**Small molecules identified in courgette flowers (Cucurbita pepo) by positive-mode LC-MS/MS**

Courgette (pumpkin) blossoms sold as food were extracted with ethanol and analysed by reversed-phase LC-MS/MS in positive ion mode. Compounds were named by matching fragment spectra to reference libraries, so the list is a small, library-dependent subset.

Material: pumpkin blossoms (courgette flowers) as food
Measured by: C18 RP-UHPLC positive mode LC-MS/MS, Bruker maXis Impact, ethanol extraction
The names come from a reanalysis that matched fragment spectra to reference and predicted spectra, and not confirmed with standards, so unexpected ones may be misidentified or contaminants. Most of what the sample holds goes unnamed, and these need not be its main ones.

Citrulline
N6-Succinyladenosine
Riboflavin
Tryptophan
Tyrosine

Citrulline is an amino acid that is especially abundant in the gourd family. Riboflavin is the yellow vitamin B2.